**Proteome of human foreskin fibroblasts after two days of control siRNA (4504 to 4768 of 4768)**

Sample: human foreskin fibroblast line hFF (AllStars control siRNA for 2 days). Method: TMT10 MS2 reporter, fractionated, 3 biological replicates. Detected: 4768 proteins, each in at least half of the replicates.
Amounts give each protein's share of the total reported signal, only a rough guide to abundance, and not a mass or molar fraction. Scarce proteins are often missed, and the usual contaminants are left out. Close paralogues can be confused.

4504. PUM2  5.5 ppm
4505. ANKHD1  5.4 ppm
4506. MFSD5  5.4 ppm
4507. CAPN15  5.4 ppm
4508. PCBP4  5.4 ppm
4509. SCO2  5.4 ppm
4510. UGCG  5.3 ppm
4511. ZFYVE26  5.3 ppm
4512. MED24  5.2 ppm
4513. RNASEH2C  5.2 ppm
4514. DMXL1  5.2 ppm
4515. ZFAND2B  5.1 ppm
4516. MBD2  5.1 ppm
4517. FAR1  5.1 ppm
4518. C2CD5  5.1 ppm
4519. CHURC1  5.1 ppm
4520. NHEJ1  5.1 ppm
4521. IGFALS  5 ppm
4522. PCIF1  5 ppm
4523. METTL26  5 ppm
4524. NAT1  5 ppm
4525. ISCA2  5 ppm
4526. CCDC91  5 ppm
4527. GPN1  5 ppm
4528. DDX55  5 ppm
4529. XPNPEP3  4.9 ppm
4530. CMC1  4.9 ppm
4531. TRIM4  4.9 ppm
4532. RBM19  4.9 ppm
4533. FCGRT  4.9 ppm
4534. CCZ1/CCZ1B  4.9 ppm
4535. CHMP7  4.9 ppm
4536. SAMD4A  4.9 ppm
4537. OSGEP  4.9 ppm
4538. ACSF3  4.8 ppm
4539. MRPL52  4.8 ppm
4540. MED16  4.8 ppm
4541. KIDINS220  4.8 ppm
4542. YRDC  4.8 ppm
4543. PARD3  4.8 ppm
4544. CTDSP1  4.7 ppm
4545. PIAS1  4.7 ppm
4546. PI4KB  4.7 ppm
4547. NPR2  4.7 ppm
4548. DIP2C  4.7 ppm
4549. CLSTN1  4.7 ppm
4550. BCR  4.6 ppm
4551. ABCB6  4.6 ppm
4552. KDM4A  4.6 ppm
4553. NR2C2AP  4.6 ppm
4554. SKA3  4.6 ppm
4555. PDE3B  4.6 ppm
4556. METTL16  4.5 ppm
4557. RB1CC1  4.5 ppm
4558. H7C417, CRAL-TRIO domain-containing protein  4.5 ppm
4559. NDUFAB1  4.5 ppm
4560. KHNYN  4.4 ppm
4561. ARIH2  4.4 ppm
4562. HLTF  4.4 ppm
4563. UPF3B  4.4 ppm
4564. HYI  4.4 ppm
4565. VTI1A  4.4 ppm
4566. MBOAT2  4.4 ppm
4567. CCNDBP1  4.4 ppm
4568. SMARCAL1  4.4 ppm
4569. BTN2A1  4.3 ppm
4570. GRK2  4.3 ppm
4571. SPON2  4.2 ppm
4572. GABPB1/GABPB2  4.2 ppm
4573. SNED1  4.2 ppm
4574. QTRT1  4.1 ppm
4575. RING1  4.1 ppm
4576. CAMKK2  4.1 ppm
4577. EXT1  4.1 ppm
4578. ELP4  4.1 ppm
4579. MAN1A2  4.1 ppm
4580. ANAPC4  4 ppm
4581. MICAL3  4 ppm
4582. RNF31  4 ppm
4583. POLI  4 ppm
4584. TTC19  4 ppm
4585. PIAS2  4 ppm
4586. PRKD1/PRKD3  4 ppm
4587. CINP  3.9 ppm
4588. CGGBP1  3.9 ppm
4589. MED23  3.9 ppm
4590. ATP6V0A2  3.9 ppm
4591. ANKRD52  3.9 ppm
4592. PKD2  3.9 ppm
4593. SPNS1  3.8 ppm
4594. CORO1A  3.8 ppm
4595. C6orf89  3.8 ppm
4596. ARHGEF11  3.8 ppm
4597. ASAP2  3.7 ppm
4598. MLX  3.7 ppm
4599. TRMT1L  3.7 ppm
4600. FGFR1  3.7 ppm
4601. PMF1  3.7 ppm
4602. ATG2B  3.7 ppm
4603. RAB24  3.7 ppm
4604. RPP40  3.6 ppm
4605. ME3  3.6 ppm
4606. FAM120B  3.6 ppm
4607. CHKB  3.6 ppm
4608. DUSP12  3.6 ppm
4609. RPS6KB2  3.6 ppm
4610. N4BP1  3.6 ppm
4611. MRPL32  3.5 ppm
4612. MTMR14  3.5 ppm
4613. BRMS1L  3.5 ppm
4614. PTPN2  3.5 ppm
4615. SPAST  3.5 ppm
4616. NAA16  3.4 ppm
4617. MTHFR  3.4 ppm
4618. SSH1  3.4 ppm
4619. TRIM59/IFT80  3.4 ppm
4620. BRCA2  3.4 ppm
4621. AP5M1  3.3 ppm
4622. ZNFX1  3.3 ppm
4623. TEX30  3.3 ppm
4624. MRPS18C  3.3 ppm
4625. DHX8  3.3 ppm
4626. AMPD3  3.3 ppm
4627. MET  3.3 ppm
4628. ZNF609  3.3 ppm
4629. PIK3CA  3.2 ppm
4630. MTM1  3.2 ppm
4631. EPB41L1  3.2 ppm
4632. INTS9  3.2 ppm
4633. GTF2H3  3.2 ppm
4634. TLK2  3.2 ppm
4635. RPUSD2  3.2 ppm
4636. WDR41  3.2 ppm
4637. BCL9L  3.2 ppm
4638. SIRT6  3.2 ppm
4639. ACOX3  3.1 ppm
4640. FRMD8  3.1 ppm
4641. CBX8  3.1 ppm
4642. RAB30  3.1 ppm
4643. RASSF2  3.1 ppm
4644. MRPS33  3.1 ppm
4645. INPP4A  3.1 ppm
4646. BSDC1  3.1 ppm
4647. ARHGEF6  3 ppm
4648. TRIM3  3 ppm
4649. TTL  3 ppm
4650. WRAP53  3 ppm
4651. UBAC1  3 ppm
4652. ABLIM1  3 ppm
4653. CDA  3 ppm
4654. ARMC10  3 ppm
4655. ANKRD54  3 ppm
4656. LENG8  3 ppm
4657. PEX5  2.9 ppm
4658. FN3K  2.9 ppm
4659. OSTM1  2.9 ppm
4660. TBCK  2.9 ppm
4661. CHEK2  2.8 ppm
4662. SCAF1  2.8 ppm
4663. TIMM17A  2.8 ppm
4664. TRIM65  2.7 ppm
4665. KBTBD2  2.7 ppm
4666. MED13L  2.7 ppm
4667. PPP1R13L  2.7 ppm
4668. ECT2  2.7 ppm
4669. MRPL42  2.6 ppm
4670. FIG4  2.6 ppm
4671. BRAP  2.6 ppm
4672. ACBD6  2.6 ppm
4673. PRRC2B  2.6 ppm
4674. TANGO2  2.6 ppm
4675. FAM20B  2.5 ppm
4676. NCALD  2.5 ppm
4677. TRAFD1  2.5 ppm
4678. ELP3  2.5 ppm
4679. TTF2  2.5 ppm
4680. CHTF18  2.4 ppm
4681. OTUD6B  2.4 ppm
4682. MBD1  2.4 ppm
4683. NKIRAS1  2.4 ppm
4684. CNOT7  2.4 ppm
4685. CENPH  2.4 ppm
4686. SURF1  2.3 ppm
4687. BACH1  2.3 ppm
4688. MTMR12  2.3 ppm
4689. ATPAF1  2.3 ppm
4690. KHDC4  2.3 ppm
4691. NDEL1  2.3 ppm
4692. PCYOX1L  2.2 ppm
4693. B3GALT6  2.2 ppm
4694. ERAL1  2.2 ppm
4695. AGPAT1  2.2 ppm
4696. TFB1M  2.1 ppm
4697. GLCE  2.1 ppm
4698. EPHB2  2.1 ppm
4699. LRRC14  2.1 ppm
4700. PANX1  2.1 ppm
4701. PCNT  2.1 ppm
4702. PARS2  2.1 ppm
4703. PDCD2L  2.1 ppm
4704. SYNRG  2 ppm
4705. C2orf49  2 ppm
4706. CCM2  2 ppm
4707. INTS5  1.9 ppm
4708. HEATR6  1.9 ppm
4709. MOCS3  1.9 ppm
4710. NGLY1  1.8 ppm
4711. PIK3R2  1.8 ppm
4712. SUDS3  1.8 ppm
4713. WDR91  1.8 ppm
4714. TIMM17B  1.7 ppm
4715. USF1  1.7 ppm
4716. CCDC92  1.7 ppm
4717. MAP4K2  1.7 ppm
4718. RAPGEF6  1.7 ppm
4719. CCNYL1  1.7 ppm
4720. TSEN34  1.7 ppm
4721. NCAPH2  1.7 ppm
4722. FADD  1.7 ppm
4723. CIB1  1.6 ppm
4724. TSC1  1.6 ppm
4725. COL4A1  1.5 ppm
4726. RANBP9  1.5 ppm
4727. NBEAL1  1.5 ppm
4728. DGCR8  1.5 ppm
4729. PPP1R14A  1.5 ppm
4730. URI1  1.5 ppm
4731. CARD19  1.4 ppm
4732. AKR1C3/AKR1C4  1.4 ppm
4733. HPS6  1.4 ppm
4734. PDF  1.4 ppm
4735. TTI2  1.4 ppm
4736. MAPKAP1  1.3 ppm
4737. FBXO3  1.3 ppm
4738. URB2  1.3 ppm
4739. DDHD2  1.2 ppm
4740. TDRD7  1.2 ppm
4741. UBP1  1.2 ppm
4742. ZNF22  1.1 ppm
4743. POGK  1.1 ppm
4744. DAGLB  1 ppm
4745. DGKZ  1 ppm
4746. KIF7  1 ppm
4747. UBL3  0.95 ppm
4748. IFT56  0.94 ppm
4749. RBSN  0.92 ppm
4750. GALNS  0.89 ppm
4751. TCF3  0.89 ppm
4752. CDR2L  0.89 ppm
4753. P2RX4  0.89 ppm
4754. INTS2  0.81 ppm
4755. MTIF2  0.73 ppm
4756. CHM  0.72 ppm
4757. TRAPPC2B/TRAPPC2  0.72 ppm
4758. ZNHIT2  0.68 ppm
4759. DENND5A  0.63 ppm
4760. SNX16  0.53 ppm
4761. BCAR3  0.51 ppm
4762. TRAF3IP2  0.5 ppm
4763. MGRN1  0.49 ppm
4764. IFT140  0.48 ppm
4765. XPA  0.46 ppm
4766. LPGAT1  0.34 ppm
4767. SMDT1  0.34 ppm
4768. ABCB8  0.12 ppm